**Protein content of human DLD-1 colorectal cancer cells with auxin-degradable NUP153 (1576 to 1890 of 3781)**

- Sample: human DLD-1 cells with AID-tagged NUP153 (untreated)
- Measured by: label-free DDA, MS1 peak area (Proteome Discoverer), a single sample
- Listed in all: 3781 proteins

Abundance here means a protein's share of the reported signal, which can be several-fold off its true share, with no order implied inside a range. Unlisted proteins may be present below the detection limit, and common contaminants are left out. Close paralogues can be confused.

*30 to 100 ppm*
AASDHPPT (L-aminoadipate-semialdehyde dehydrogenase-phosphopantetheinyl transferase); ABCF2 (ATP-binding cassette sub-family F member 2); ABHD10 (Palmitoyl-protein thioesterase ABHD10, mitochondrial); ABI1 (Abl interactor 1); ACACA (Acetyl-CoA carboxylase 1); ACADSB (Short/branched chain specific acyl-CoA dehydrogenase, mitochondrial); ACBD5 (Acyl-CoA-binding domain-containing protein 5); ACOT13 (Acyl-coenzyme A thioesterase 13); ADNP (Activity-dependent neuroprotector homeobox protein); AGL (Glycogen debranching enzyme); AHCYL1 (S-adenosylhomocysteine hydrolase-like protein 1); ALDH16A1 (Aldehyde dehydrogenase family 16 member A1); ALDH3A1 (Aldehyde dehydrogenase, dimeric NADP-preferring); ANAPC7 (Anaphase-promoting complex subunit 7); AP2S1 (AP-2 complex subunit sigma); APOL2 (Apolipoprotein L2); APPL1 (DCC-interacting protein 13-alpha); AQR (RNA helicase aquarius); ARF5 (ADP-ribosylation factor 5); ARF6 (ADP-ribosylation factor 6); ARFIP1 (Arfaptin-1); ARHGAP1 (Rho GTPase-activating protein 1); ARHGEF1 (Rho guanine nucleotide exchange factor 1); ARHGEF16 (Rho guanine nucleotide exchange factor 16); ASMTL (Probable bifunctional dTTP/UTP pyrophosphatase/methyltransferase protein); ATAD1 (Outer mitochondrial transmembrane helix translocase).
ATL2 (Atlastin-2); ATP5MK (ATP synthase F(0) complex subunit k, mitochondrial); BACC1 (BPTF-associated chromatin complex component 1); BAIAP2 (BAR/IMD domain-containing adapter protein 2); BLMH (Bleomycin hydrolase); BNIP1 (Vesicle transport protein SEC20); BPNT1 (3'(2'),5'-bisphosphate nucleotidase 1); BYSL (Bystin); C11orf54 (Ester hydrolase C11orf54); CAMK2D (Calcium/calmodulin-dependent protein kinase type II subunit delta); CARHSP1 (Calcium-regulated heat-stable protein 1); CD2BP2 (CD2 antigen cytoplasmic tail-binding protein 2); CDC5L (Cell division cycle 5-like protein); CDCP1 (CUB domain-containing protein 1); CDKN2AIP (CDKN2A-interacting protein); CHCHD5 (Coiled-coil-helix-coiled-coil-helix domain-containing protein 5); CISD2 (CDGSH iron-sulfur domain-containing protein 2); CLNS1A (Methylosome subunit pICln); CLTB (Clathrin light chain B); CMAS (N-acylneuraminate cytidylyltransferase); CMBL (Carboxymethylenebutenolidase homolog); COMMD8 (COMM domain-containing protein 8); COPS5 (COP9 signalosome complex subunit 5); COX17 (Cytochrome c oxidase copper chaperone); CPSF3 (Cleavage and polyadenylation specificity factor subunit 3); CRYBG2 (Beta/gamma crystallin domain-containing protein 2).
CRYZL1 (Quinone oxidoreductase-like protein 1); CSTF1 (Cleavage stimulation factor subunit 1); CTSL (Procathepsin L); CUL1 (Cullin-1); CUL4B (Cullin-4B); CZIB (CXXC motif containing zinc binding protein); DAD1 (Dolichyl-diphosphooligosaccharide--protein glycosyltransferase subunit DAD1); DCK (Deoxycytidine kinase); DDX27 (Probable ATP-dependent RNA helicase DDX27); DDX50 (ATP-dependent RNA helicase DDX50); DHRS7 (Dehydrogenase/reductase SDR family member 7); DNAJC10 (DnaJ homolog subfamily C member 10); DNAJC2 (DnaJ homolog subfamily C member 2); DNAJC3 (DnaJ homolog subfamily C member 3); DNASE2 (Deoxyribonuclease-2-alpha); DPM1 (Dolichol-phosphate mannosyltransferase subunit 1); DYNLL2 (Dynein light chain 2, cytoplasmic); EEF1A1 (Elongation factor 1-alpha 1); EHD1 (EH domain-containing protein 1); EHD4 (EH domain-containing protein 4); EIF2B1 (Translation initiation factor eIF2B subunit alpha); EIF2B5 (Translation initiation factor eIF2B subunit epsilon); EIF4EBP1 (Eukaryotic translation initiation factor 4E-binding protein 1); EMP2 (Epithelial membrane protein 2); ENY2 (Transcription and mRNA export factor ENY2); EPB41L1 (Band 4.1-like protein 1).
EPDR1 (Mammalian ependymin-related protein 1); ERLIN1 (Erlin-1); EVPL (Envoplakin); EXOC1 (Exocyst complex component 1); EXOSC2 (Exosome complex component RRP4); EXOSC3 (Exosome complex component RRP40); EXOSC5 (Exosome complex component RRP46); EXOSC6 (Exosome complex component MTR3); FAM50A (Protein FAM50A); FAM83H (Protein FAM83H); FAM98A (Protein FAM98A); FDXR (NADPH:adrenodoxin oxidoreductase, mitochondrial); FLOT1 (Flotillin-1); FLOT2 (Flotillin-2); GALNT3 (Polypeptide N-acetylgalactosaminyltransferase 3); GAR1 (H/ACA ribonucleoprotein complex subunit 1); GBE1 (1,4-alpha-glucan-branching enzyme); GBF1 (Golgi-specific brefeldin A-resistance guanine nucleotide exchange factor 1); GCC2 (GRIP and coiled-coil domain-containing protein 2); GCDH (Glutaryl-CoA dehydrogenase, mitochondrial); GCSH (Glycine cleavage system H protein, mitochondrial); GLRX (Glutaredoxin-1); GMPPA (Mannose-1-phosphate guanylyltransferase regulatory subunit alpha); GMPPB (Mannose-1-phosphate guanylyltransferase catalytic subunit beta); GMPR2 (GMP reductase 2); GNPNAT1 (Glucosamine 6-phosphate N-acetyltransferase).
GNS (N-acetylglucosamine-6-sulfatase); GPRC5A (Retinoic acid-induced protein 3); GRB2 (Growth factor receptor-bound protein 2); GRN (Progranulin); GSPT2 (Eukaryotic peptide chain release factor GTP-binding subunit ERF3B); GTF2F1 (General transcription factor IIF subunit 1); GTF2F2 (General transcription factor IIF subunit 2); GTPBP4 (GTP-binding protein 4); GYS1 (Glycogen [starch] synthase, muscle); H2BC14 (Histone H2B type 1-M); HACD2 (Very-long-chain (3R)-3-hydroxyacyl-CoA dehydratase 2); HBS1L (HBS1-like protein); HDAC2 (Histone deacetylase 2); HEBP1 (Heme-binding protein 1); HECTD1 (E3 ubiquitin-protein ligase HECTD1); HM13 (Signal peptide peptidase); HYPK (Huntingtin-interacting protein K); IK (Protein Red); IPO11 (Importin-11); ISG15 (Ubiquitin-like protein ISG15); ISOC2 (Isochorismatase domain-containing protein 2); ITGAV (Integrin alpha-V); ITGB5 (Integrin beta-5); ITPA (Inosine triphosphate pyrophosphatase); ITPR3 (Inositol 1,4,5-trisphosphate-gated calcium channel ITPR3); KDM1A (Lysine-specific histone demethylase 1A).
LACTB2 (Endoribonuclease LACTB2); LAMP2 (Lysosome-associated membrane glycoprotein 2); LAMTOR5 (Ragulator complex protein LAMTOR5); LEMD3 (Inner nuclear membrane protein Man1); LIMS1 (LIM and senescent cell antigen-like-containing domain protein 1); LLGL2 (LLGL scribble cell polarity complex component 2); LSG1 (Large subunit GTPase 1 homolog); LSM8 (U6 snRNA-associated Sm-like protein LSm8); LUC7L3 (Luc7-like protein 3); LYPLAL1 (Lysophospholipase-like protein 1); LYRM7 (Complex III assembly factor LYRM7); MAK16 (Protein MAK16 homolog); MBNL1 (Muscleblind-like protein 1); MBOAT7 (Membrane-bound acylglycerophosphatidylinositol O-acyltransferase MBOAT7); MGST3 (Glutathione S-transferase 3, mitochondrial); MIX23 (Protein MIX23); MOV10 (Helicase MOV-10); MPDU1 (Mannose-P-dolichol utilization defect 1 protein); MPHOSPH10 (U3 small nucleolar ribonucleoprotein protein MPP10); MRPL1 (Large ribosomal subunit protein uL1m); MRPL11 (Large ribosomal subunit protein uL11m); MRPL13 (Large ribosomal subunit protein uL13m); MRPL3 (Large ribosomal subunit protein uL3m); MRPL37 (Large ribosomal subunit protein mL37); MRPL44 (Large ribosomal subunit protein mL44); MRPL45 (Large ribosomal subunit protein mL45).
MRPL46 (Large ribosomal subunit protein mL46); MRPS22 (Small ribosomal subunit protein mS22); MRPS28 (Small ribosomal subunit protein bS1m); NAA10 (N-alpha-acetyltransferase 10); NAXE (NAD(P)H-hydrate epimerase); NCBP2 (Nuclear cap-binding protein subunit 2); NCEH1 (Neutral cholesterol ester hydrolase 1); NCSTN (Nicastrin); NDUFA13 (NADH dehydrogenase [ubiquinone] 1 alpha subcomplex subunit 13); NDUFAF3 (NADH dehydrogenase [ubiquinone] 1 alpha subcomplex assembly factor 3); NDUFB6 (NADH dehydrogenase [ubiquinone] 1 beta subcomplex subunit 6); NDUFB9 (NADH dehydrogenase [ubiquinone] 1 beta subcomplex subunit 9); NHLRC2 (NHL repeat-containing protein 2); NIP7 (60S ribosome subunit biogenesis protein NIP7 homolog); NIPSNAP2 (Protein NipSnap homolog 2); NIT1 (Deaminated glutathione amidase); NIT2 (Omega-amidase NIT2); NLN (Neurolysin, mitochondrial); NMD3 (60S ribosomal export protein NMD3); NOC4L (Nucleolar complex protein 4 homolog); NOL11 (Nucleolar protein 11); NOP10 (H/ACA ribonucleoprotein complex subunit 3); NPLOC4 (Nuclear protein localization protein 4 homolog); NTMT1 (N-terminal Xaa-Pro-Lys N-methyltransferase 1); NUBP2 (Cytosolic Fe-S cluster assembly factor NUBP2); NUCB2 (Nucleobindin-2).
NUDCD2 (NudC domain-containing protein 2); NUP214 (Nuclear pore complex protein Nup214); NUP37 (Nucleoporin Nup37); NUP62 (Nuclear pore glycoprotein p62); NUP88 (Nuclear pore complex protein Nup88); NXF1 (Nuclear RNA export factor 1); OGT (UDP-N-acetylglucosamine--peptide N-acetylglucosaminyltransferase 110 kDa subunit); OSTF1 (Osteoclast-stimulating factor 1); PAK1 (Serine/threonine-protein kinase PAK 1); PDP1 ([Pyruvate dehydrogenase [acetyl-transferring]]-phosphatase 1, mitochondrial); PDS5A (Sister chromatid cohesion protein PDS5 homolog A); PGP (Glycerol-3-phosphate phosphatase); PIN1 (Peptidyl-prolyl cis-trans isomerase NIMA-interacting 1); PITPNB (Phosphatidylinositol transfer protein beta isoform); PITRM1 (Presequence protease, mitochondrial); PLAA (Phospholipase A-2-activating protein); PLBD2 (Putative phospholipase B-like 2); PLRG1 (Pleiotropic regulator 1); PLSCR1 (Phospholipid scramblase 1); POGLUT3 (Protein O-glucosyltransferase 3); POLD1 (DNA polymerase delta catalytic subunit); POLE3 (DNA polymerase epsilon subunit 3); POLR2L (DNA-directed RNA polymerases I, II, and III subunit RPABC5); POTEKP (Putative beta-actin-like protein 3); PPIL1 (Peptidyl-prolyl cis-trans isomerase-like 1); PPIL4 (Peptidyl-prolyl cis-trans isomerase-like 4).
PPP1CC (Serine/threonine-protein phosphatase PP1-gamma catalytic subunit); PPP2CA (Serine/threonine-protein phosphatase 2A catalytic subunit alpha isoform); PPP4C (Serine/threonine-protein phosphatase 4 catalytic subunit); PPP6C (Serine/threonine-protein phosphatase 6 catalytic subunit); PROCR (Endothelial protein C receptor); PRPF31 (U4/U6 small nuclear ribonucleoprotein Prp31); PRPF38A (Pre-mRNA-splicing factor 38A); PTCD3 (Small ribosomal subunit protein mS39); PTK7 (Inactive tyrosine-protein kinase 7); PTPN11 (Tyrosine-protein phosphatase non-receptor type 11); PTPN23 (Tyrosine-protein phosphatase non-receptor type 23); PTPRK (Receptor-type tyrosine-protein phosphatase kappa); PWP2 (Periodic tryptophan protein 2 homolog); PYCR3 (Pyrroline-5-carboxylate reductase 3); PYM1 (Partner of Y14 and mago); QDPR (Dihydropteridine reductase); RAB3GAP2 (Rab3 GTPase-activating protein non-catalytic subunit); RAB6A (Ras-related protein Rab-6A); RABL6 (Rab-like protein 6); RAC1 (Ras-related C3 botulinum toxin substrate 1); RAD21 (Double-strand-break repair protein rad21 homolog); RALB (Ras-related protein Ral-B); RANBP3 (Ran-binding protein 3); RBM4 (RNA-binding protein 4); RBM47 (RNA-binding protein 47); RBX1 (E3 ubiquitin-protein ligase RBX1).
RFC5 (Replication factor C subunit 5); RGS10 (Regulator of G-protein signaling 10); RIC8A (Chaperone Ric-8A); RIOX2 (Ribosomal oxygenase 2); RMDN3 (Regulator of microtubule dynamics protein 3); RNASET2 (Ribonuclease T2); RPAP3 (RNA polymerase II-associated protein 3); RPF2 (Ribosome production factor 2 homolog); RRP9 (U3 small nucleolar RNA-interacting protein 2); RSRC2 (Arginine/serine-rich coiled-coil protein 2); RSU1 (Ras suppressor protein 1); RTCA (RNA 3'-terminal phosphate cyclase); RTKN (Rhotekin); S100A4 (Protein S100-A4); SAFB2 (Scaffold attachment factor B2); SAMHD1 (Deoxynucleoside triphosphate triphosphohydrolase SAMHD1); SAMM50 (Sorting and assembly machinery component 50 homolog); SARG (Specifically androgen-regulated gene protein); SCAMP3 (Secretory carrier-associated membrane protein 3); SEC61G (Protein transport protein Sec61 subunit gamma); SEC62 (Translocation protein SEC62); SEPHS1 (Selenide, water dikinase 1); SERPINB5 (Serpin B5); SH3GLB2 (Endophilin-B2); SIGMAR1 (Sigma non-opioid intracellular receptor 1); SLC27A2 (Long-chain fatty acid transport protein 2).
SMARCC2 (SWI/SNF complex subunit SMARCC2); SNRPA (U1 small nuclear ribonucleoprotein A); SNX1 (Sorting nexin-1); SRRM1 (Serine/arginine repetitive matrix protein 1); SSR3 (Translocon-associated protein subunit gamma); STAT3 (Signal transducer and activator of transcription 3); STXBP3 (Syntaxin-binding protein 3); SUN2 (SUN domain-containing protein 2); SUPT4H1 (Transcription elongation factor SPT4); TACO1 (Translational activator of cytochrome c oxidase 1); TAP1 (Antigen peptide transporter 1); TAPBP (Tapasin); TFAM (Transcription factor A, mitochondrial); THOC3 (THO complex subunit 3); THOC6 (THO complex subunit 6); THOP1 (Thimet oligopeptidase); TIMM8A (Mitochondrial import inner membrane translocase subunit Tim8 A); TIMM9 (Mitochondrial import inner membrane translocase subunit Tim9); TKFC (Triokinase/FMN cyclase); TM9SF2 (Transmembrane 9 superfamily member 2); TNPO3 (Transportin-3); TOP2B (DNA topoisomerase 2-beta); TPX2 (Targeting protein for Xklp2); TRAPPC3 (Trafficking protein particle complex subunit 3); TRIM21 (E3 ubiquitin-protein ligase TRIM21); TRIM33 (E3 ubiquitin-protein ligase TRIM33).
TRIP11 (Thyroid receptor-interacting protein 11); TRMT1 (tRNA (guanine(26)-N(2))-dimethyltransferase); TRMT61A (tRNA (adenine(58)-N(1))-methyltransferase catalytic subunit TRMT61A); TRNT1 (CCA tRNA nucleotidyltransferase 1, mitochondrial); TSG101 (Tumor susceptibility gene 101 protein); TSR1 (Pre-rRNA-processing protein TSR1 homolog); TTC1 (Tetratricopeptide repeat protein 1); TTC4 (Tetratricopeptide repeat protein 4); TXN2 (Thioredoxin, mitochondrial); UFC1 (Ubiquitin-fold modifier-conjugating enzyme 1); UNC119 (Protein unc-119 homolog A); UNC13D (Protein unc-13 homolog D); UQCRQ (Cytochrome b-c1 complex subunit 8); USP39 (Ubiquitin carboxyl-terminal hydrolase 39); USP9X (Ubiquitin carboxyl-terminal hydrolase 9X); VAMP3 (Vesicle-associated membrane protein 3); VAMP8 (Vesicle-associated membrane protein 8); VIM (Vimentin); VPS26A (Vacuolar protein sorting-associated protein 26A); VPS28 (Vacuolar protein sorting-associated protein 28 homolog); VPS4B (Vacuolar protein sorting-associated protein 4B); WBP11 (WW domain-binding protein 11); WDR36 (WD repeat-containing protein 36); WFS1 (Wolframin); XPNPEP3 (Xaa-Pro aminopeptidase 3); XPO7 (Exportin-7).
YES1 (Tyrosine-protein kinase Yes); YTHDF2 (YTH domain-containing family protein 2); ZC3H15 (Zinc finger CCCH domain-containing protein 15).